== Sus scrofa NPM3 (Nucleophosmin/nucleoplasmin 3) ==

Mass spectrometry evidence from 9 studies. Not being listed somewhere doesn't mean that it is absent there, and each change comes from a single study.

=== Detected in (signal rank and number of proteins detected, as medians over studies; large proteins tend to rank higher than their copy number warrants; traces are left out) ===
- pancreatic ductal organoids: #980 of 8300 (1 study)
- IPEC-J2 cells (Sus scrofa with Salmonella enterica): #570 of 2100 (1 study)
- IPEC-J2 cells: #680 of 2000 (1 study)
- pancreas: #2200 of 6500 (2 studies, 1700 to 2600)
- peripheral blood mononuclear cells: #1600 of 2800 (1 study)
- granulosa cells: #2500 of 4300 (1 study)
- longissimus dorsi muscle: #3000 of 5100 (1 study)
- lung: #3700 of 6100 (1 study)
- liver: #3900 of 5600 (1 study)

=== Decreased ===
- longissimus dorsi muscle of large-body Lijiang pigs | 6 months vs 0 months old, large-body Lijiang pigs | 1.7× (n=3)